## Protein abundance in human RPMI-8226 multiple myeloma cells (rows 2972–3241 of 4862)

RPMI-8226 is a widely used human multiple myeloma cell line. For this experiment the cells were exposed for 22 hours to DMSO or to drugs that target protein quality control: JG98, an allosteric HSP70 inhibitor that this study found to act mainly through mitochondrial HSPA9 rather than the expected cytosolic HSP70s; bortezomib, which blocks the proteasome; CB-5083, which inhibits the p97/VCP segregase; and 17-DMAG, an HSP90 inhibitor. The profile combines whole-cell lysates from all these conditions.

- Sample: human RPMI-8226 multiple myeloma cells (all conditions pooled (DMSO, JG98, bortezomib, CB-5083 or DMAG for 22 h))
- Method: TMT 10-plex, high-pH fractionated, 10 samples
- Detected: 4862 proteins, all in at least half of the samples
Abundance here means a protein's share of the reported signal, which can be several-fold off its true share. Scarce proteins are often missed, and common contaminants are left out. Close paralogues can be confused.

gene	protein_name	amount (ppm)
SNX29	Sorting nexin-29	43
ZNF888/ZNF468/ZNF765/…	Zinc finger protein 888	43
CNOT2	CCR4-NOT transcription complex subunit 2	43
TOR1A	Torsin-1A	43
CDC27	Cell division cycle protein 27 homolog	43
CROCC	Rootletin	43
IGSF8	Immunoglobulin superfamily member 8	43
MMTAG2	Multiple myeloma tumor-associated protein 2	43
PTPN2	Tyrosine-protein phosphatase non-receptor type 2	43
BAZ2A	Bromodomain adjacent to zinc finger domain protein 2A	43
MPP1	55 kDa erythrocyte membrane protein	43
LRSAM1	E3 ubiquitin-protein ligase LRSAM1	43
DNASE2	Deoxyribonuclease-2-alpha	43
RSF1	Remodeling and spacing factor 1	43
CCDC71L	Coiled-coil domain-containing protein 71L	43
PITPNA	Phosphatidylinositol transfer protein alpha isoform	43
NSRP1	Nuclear speckle splicing regulatory protein 1	43
MIER1	Mesoderm induction early response protein 1	42
DNAAF5	Dynein axonemal assembly factor 5	42
KCTD12	BTB/POZ domain-containing protein KCTD12	42
RMDN3	Regulator of microtubule dynamics protein 3	42
RPP30	Ribonuclease P protein subunit p30	42
GBP1	Guanylate-binding protein 1	42
ADD1	Alpha-adducin	42
IRAK4	Interleukin-1 receptor-associated kinase 4	42
UBE2E2	Ubiquitin-conjugating enzyme E2 E2	42
CYB5B	Cytochrome b5 type B	42
COMMD6	COMM domain-containing protein 6	42
GLTP	Glycolipid transfer protein	42
ALDH3A2	Aldehyde dehydrogenase family 3 member A2	42
CNOT3	CCR4-NOT transcription complex subunit 3	42
CHI3L1	Chitinase-3-like protein 1	42
IMP3	U3 small nucleolar ribonucleoprotein protein IMP3	42
KATNB1	Katanin p80 WD40 repeat-containing subunit B1	42
SEC23A	Protein transport protein Sec23A	42
EIPR1	EARP and GARP complex-interacting protein 1	42
BRD2	Bromodomain-containing protein 2	42
CD300A	CMRF35-like molecule 8	41
SPOUT1	28S rRNA (uridine-N(3))-methyltransferase	41
RP2	Protein XRP2	41
LSM3	U6 snRNA-associated Sm-like protein LSm3	41
LRBA	Lipopolysaccharide-responsive and beige-like anchor protein	41
MRPL4	Large ribosomal subunit protein uL4m	41
RPL36AL	Ribosomal protein eL42-like	41
DDX52	Probable ATP-dependent RNA helicase DDX52	41
PNPO	Pyridoxine-5'-phosphate oxidase	41
RHBDF2	Inactive rhomboid protein 2	41
UBE2A	Ubiquitin-conjugating enzyme E2 A	41
PAFAH1B3	Platelet-activating factor acetylhydrolase IB subunit alpha1	41
XPC	DNA repair protein complementing XP-C cells	41
DYNLRB1/DYNLRB2	Dynein light chain roadblock-type 1	41
C11orf68	UPF0696 protein C11orf68	41
METTL13	eEF1A lysine and N-terminal methyltransferase	41
GFM2	Ribosome-releasing factor 2, mitochondrial	41
CUL4B	Cullin-4B	41
PEF1	Peflin	41
HPDL	4-hydroxyphenylpyruvate dioxygenase-like protein	41
BIRC6	Dual E2 ubiquitin-conjugating enzyme/E3 ubiquitin-protein ligase BIRC6	41
TP53	Cellular tumor antigen p53	41
SKA1	SKA complex subunit 1	41
STK3	Serine/threonine-protein kinase 3	41
ATXN2	Ataxin-2	41
TMEM30A	Cell cycle control protein 50A	41
ADAM17	Disintegrin and metalloproteinase domain-containing protein 17	41
IFIT2	Interferon-induced protein with tetratricopeptide repeats 2	40
RTN4	Reticulon-4	40
ZYX	Zyxin	40
CHRAC1	Chromatin accessibility complex protein 1	40
SENP1	Sentrin-specific protease 1	40
VCPIP1	Deubiquitinating protein VCPIP1	40
POLR2H	DNA-directed RNA polymerases I, II, and III subunit RPABC3	40
BLOC1S5	Biogenesis of lysosome-related organelles complex 1 subunit 5	40
NELFCD	Negative elongation factor C/D	40
FKBP15	FK506-binding protein 15	40
SCARB2	Lysosome membrane protein 2	40
KCMF1	E3 ubiquitin-protein ligase KCMF1	40
ACSF2	Medium-chain acyl-CoA ligase ACSF2, mitochondrial	40
GALNT1	Polypeptide N-acetylgalactosaminyltransferase 1	40
PRPSAP2	Phosphoribosyl pyrophosphate synthase-associated protein 2	40
ZKSCAN1	Zinc finger protein with KRAB and SCAN domains 1	40
SMG1	Serine/threonine-protein kinase SMG1	40
SYF2	Pre-mRNA-splicing factor SYF2	40
SEC11A	Signal peptidase complex catalytic subunit SEC11A	40
CGGBP1	CGG triplet repeat-binding protein 1	40
TIMM29	Mitochondrial import inner membrane translocase subunit Tim29	40
USP36	Ubiquitin carboxyl-terminal hydrolase 36	40
POLDIP2	Polymerase delta-interacting protein 2	40
BDH2	Dehydrogenase/reductase SDR family member 6	40
SUV39H1	Histone-lysine N-methyltransferase SUV39H1	40
LAMB3	Laminin subunit beta-3	40
EIF4A2	Eukaryotic initiation factor 4A-II	40
RASA2	Ras GTPase-activating protein 2	40
UQCC4	Ubiquinol-cytochrome c reductase complex assembly factor 4	39
PDXP	Chronophin	39
DOCK8	Dedicator of cytokinesis protein 8	39
KIAA2013	Uncharacterized protein KIAA2013	39
ATP6V1H	V-type proton ATPase subunit H	39
FRMD8	FERM domain-containing protein 8	39
DHX37	Probable ATP-dependent RNA helicase DHX37	39
DMAP1	DNA methyltransferase 1-associated protein 1	39
FAM111B	Serine protease FAM111B	39
MDP1	Magnesium-dependent phosphatase 1	39
TMEM205	Transmembrane protein 205	39
YIPF4	Protein YIPF4	39
PDPR	Pyruvate dehydrogenase phosphatase regulatory subunit, mitochondrial	39
C15orf39	Uncharacterized protein C15orf39	39
ARF4	ADP-ribosylation factor 4	39
CCNY	Cyclin-Y	39
NACC1	Nucleus accumbens-associated protein 1	39
NOP9	Nucleolar protein 9	39
PYGL	Glycogen phosphorylase, liver form	39
AHCYL1	S-adenosylhomocysteine hydrolase-like protein 1	39
BID	BH3-interacting domain death agonist	39
SPAG5	Sperm-associated antigen 5	39
APOOL	MICOS complex subunit MIC27	39
RABGGTB	Geranylgeranyl transferase type-2 subunit beta	39
MLH1	DNA mismatch repair protein Mlh1	39
RAP1GDS1	Rap1 GTPase-GDP dissociation stimulator 1	39
ACAA1	3-ketoacyl-CoA thiolase, peroxisomal	39
ALG9	Alpha-1,2-mannosyltransferase ALG9	39
POLB	DNA polymerase beta	39
TMEM263	Transmembrane protein 263	39
MPHOSPH8	M-phase phosphoprotein 8	39
ZNF207	BUB3-interacting and GLEBS motif-containing protein ZNF207	38
PXDN	Peroxidasin homolog	38
TRIM21	E3 ubiquitin-protein ligase TRIM21	38
CDC20	Cell division cycle protein 20 homolog	38
CHEK2	Serine/threonine-protein kinase Chk2	38
FAM162A	Protein FAM162A	38
RTN3	Reticulon-3	38
MRPL55	Large ribosomal subunit protein mL55	38
UTP3	Something about silencing protein 10	38
EMC3	ER membrane protein complex subunit 3	38
BSDC1	BSD domain-containing protein 1	38
RBMS1/RBMS2	RNA-binding motif, single-stranded-interacting protein 1	38
ZBTB11	Zinc finger and BTB domain-containing protein 11	38
PPP2R1B	Serine/threonine-protein phosphatase 2A 65 kDa regulatory subunit A beta isoform	38
SCRIB	Protein scribble homolog	38
ISOC2	Isochorismatase domain-containing protein 2	38
OXSM	3-oxoacyl-[acyl-carrier-protein] synthase, mitochondrial	38
NFYA	Nuclear transcription factor Y subunit alpha	38
SNX27	Sorting nexin-27	38
ARMCX3	Armadillo repeat-containing X-linked protein 3	38
UBR2	E3 ubiquitin-protein ligase UBR2	38
GMFB	Glia maturation factor beta	38
CHCHD5	Coiled-coil-helix-coiled-coil-helix domain-containing protein 5	38
IMPA1	Inositol monophosphatase 1	38
CKAP2L	Cytoskeleton-associated protein 2-like	38
ANLN	Anillin	38
TRAPPC2L	Trafficking protein particle complex subunit 2-like protein	38
YARS2	Tyrosine--tRNA ligase, mitochondrial	38
MEF2D	Myocyte-specific enhancer factor 2D	38
EMC4	ER membrane protein complex subunit 4	38
CEBPB	CCAAT/enhancer-binding protein beta	38
KIF20A	Kinesin-like protein KIF20A	37
LLPH	Protein LLP homolog	37
HID1	Protein HID1	37
CD320	CD320 antigen	37
MED17	Mediator of RNA polymerase II transcription subunit 17	37
LRRC40	Leucine-rich repeat-containing protein 40	37
CCNT1	Cyclin-T1	37
TAF7	Transcription initiation factor TFIID subunit 7	37
MAX	Protein max	37
TRIP10	Cdc42-interacting protein 4	37
DUSP11	RNA/RNP complex-1-interacting phosphatase	37
SESN2	Sestrin-2	37
LEMD2	LEM domain-containing protein 2	37
FADD	FAS-associated death domain protein	37
RNF181	E3 ubiquitin-protein ligase RNF181	37
HDHD5	Haloacid dehalogenase-like hydrolase domain-containing 5	37
CD70	CD70 antigen	37
RMDN1	Regulator of microtubule dynamics protein 1	37
FLYWCH2	FLYWCH family member 2	37
TREX1	Three-prime repair exonuclease 1	37
SBNO1	Protein strawberry notch homolog 1	37
PCCA	Propionyl-CoA carboxylase alpha chain, mitochondrial	37
CFDP1	Craniofacial development protein 1	37
LILRB4	Leukocyte immunoglobulin-like receptor subfamily B member 4	37
SURF4	Surfeit locus protein 4	37
CAV1	Caveolin-1	37
GRK6	G protein-coupled receptor kinase 6	37
GNAI3	Guanine nucleotide-binding protein G(i) subunit alpha-3	37
CIAO2B	Cytosolic iron-sulfur assembly component 2B	37
ATP6AP1	V-type proton ATPase subunit S1	37
CTTN	Src substrate cortactin	37
UTP25	U3 small nucleolar RNA-associated protein 25 homolog	37
RBM19	Probable RNA-binding protein 19	37
RGPD4	RanBP2-like and GRIP domain-containing protein 4	36
SUPT4H1	Transcription elongation factor SPT4	36
INTS1	Integrator complex subunit 1	36
RICTOR	Rapamycin-insensitive companion of mTOR	36
DCAF8	DDB1- and CUL4-associated factor 8	36
F13A1	Coagulation factor XIII A chain	36
MRPS18A	Large ribosomal subunit protein mL66	36
GTSE1	G2 and S phase-expressed protein 1	36
RABEP1	Rab GTPase-binding effector protein 1	36
MAN2B1	Lysosomal alpha-mannosidase	36
EIF1AY	Eukaryotic translation initiation factor 1A, Y-chromosomal	36
ERAP2	Endoplasmic reticulum aminopeptidase 2	36
RGS14	Regulator of G-protein signaling 14	36
MRPL13	Large ribosomal subunit protein uL13m	36
MRPS10	Small ribosomal subunit protein uS10m	36
DPP7	Dipeptidyl peptidase 2	36
CTAG1A	Cancer/testis antigen 1	36
RAB3D	Ras-related protein Rab-3D	36
THAP11	THAP domain-containing protein 11	35
NMRAL1	NmrA-like family domain-containing protein 1	35
DYNC1LI2	Cytoplasmic dynein 1 light intermediate chain 2	35
QTRT2	Queuine tRNA-ribosyltransferase accessory subunit 2	35
IFI30	Gamma-interferon-inducible lysosomal thiol reductase	35
DDX50	ATP-dependent RNA helicase DDX50	35
RCL1	RNA 3'-terminal phosphate cyclase-like protein	35
SYK	Tyrosine-protein kinase SYK	35
ITPR2	Inositol 1,4,5-trisphosphate-gated calcium channel ITPR2	35
NELFB	Negative elongation factor B	35
XIAP	E3 ubiquitin-protein ligase XIAP	35
PDHX	Pyruvate dehydrogenase protein X component, mitochondrial	35
FOXRED1	FAD-dependent oxidoreductase domain-containing protein 1	35
PPM1A	Protein phosphatase 1A	35
TRAF2	TNF receptor-associated factor 2	35
DOCK4	Dedicator of cytokinesis protein 4	35
COMTD1	Catechol O-methyltransferase domain-containing protein 1	35
SUZ12	Polycomb protein SUZ12	35
UFD1	Ubiquitin recognition factor in ER-associated degradation protein 1	35
AFTPH	Aftiphilin	35
TLK2	Serine/threonine-protein kinase tousled-like 2	35
TSEN2	tRNA-splicing endonuclease subunit Sen2	35
PRPF38A	Pre-mRNA-splicing factor 38A	35
ARL8A	ADP-ribosylation factor-like protein 8A	35
DUS1L	tRNA-dihydrouridine(16/17) synthase [NAD(P)(+)]-like	35
NUP43	Nucleoporin Nup43	35
ZBTB8OS	Protein archease	35
RBBP9	Serine hydrolase RBBP9	35
ICAM2	Intercellular adhesion molecule 2	35
KATNA1	Katanin p60 ATPase-containing subunit A1	35
BLOC1S1	Biogenesis of lysosome-related organelles complex 1 subunit 1	35
PRKCD	Protein kinase C delta type	35
MCEE	Methylmalonyl-CoA epimerase, mitochondrial	34
GINS3	DNA replication complex GINS protein PSF3	34
FAM174B	Membrane protein FAM174B	34
ARID2	AT-rich interactive domain-containing protein 2	34
RPL39P5/RPL39	Putative ribosomal protein eL39-like 5	34
HDAC5	Histone deacetylase 5	34
PARP4	Protein mono-ADP-ribosyltransferase PARP4	34
CYTIP	Cytohesin-interacting protein	34
MPV17	Mitochondrial inner membrane protein Mpv17	34
MORF4L2	Mortality factor 4-like protein 2	34
NCEH1	Neutral cholesterol ester hydrolase 1	34
IMP4	U3 small nucleolar ribonucleoprotein protein IMP4	34
ARFIP1	Arfaptin-1	34
ODR4	Protein odr-4 homolog	34
NSD3	Histone-lysine N-methyltransferase NSD3	34
MBOAT7	Membrane-bound acylglycerophosphatidylinositol O-acyltransferase MBOAT7	34
LRRFIP2	Leucine-rich repeat flightless-interacting protein 2	34
HAX1	HCLS1-associated protein X-1	34
TRAPPC5	Trafficking protein particle complex subunit 5	34
LIMD1	LIM domain-containing protein 1	34
OGFOD1	Prolyl 3-hydroxylase OGFOD1	34
SUGP1	SURP and G-patch domain-containing protein 1	34
DHRS11	Dehydrogenase/reductase SDR family member 11	34
PSMB5	Proteasome subunit beta type-5	34
POLR2I	DNA-directed RNA polymerase II subunit RPB9	33
ACTR8	Actin-related protein 8	33
TAF10	Transcription initiation factor TFIID subunit 10	33
OSGEP	tRNA N6-adenosine threonylcarbamoyltransferase	33
ARHGEF7	Rho guanine nucleotide exchange factor 7	33
RSL24D1	Probable ribosome biogenesis protein RLP24	33
PRNP	Major prion protein	33
N4BP1	NEDD4-binding protein 1	33
CD28	T-cell-specific surface glycoprotein CD28	33